== NCAPD2 – Condensin complex subunit 1 in Chlorocebus sabaeus ==

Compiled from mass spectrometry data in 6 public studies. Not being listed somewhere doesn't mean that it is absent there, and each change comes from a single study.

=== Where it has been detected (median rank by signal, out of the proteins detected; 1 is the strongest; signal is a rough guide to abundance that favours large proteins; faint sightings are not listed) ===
  Vero E6 cells  no. 500 of 5100 (2 studies, 380 to 620)
  Vero E6 cells (Chlorocebus sabaeus with Severe acute respiratory syndrome coronavirus 2)  no. 810 of 4300 (4 studies, 640 to 1100)
  COS-7 cells  no. 1400 of 7900 (1 study)

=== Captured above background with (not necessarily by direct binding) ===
  GFP-Rac1 Q61L pull-down vs GFP alone, in anti-GFP pull-downs from transfected COS7 cells: 14x (n=3)
  GFP-Rac1 P29S/Q61L pull-down vs GFP alone, in anti-GFP pull-downs from transfected COS7 cells: 28x (n=3)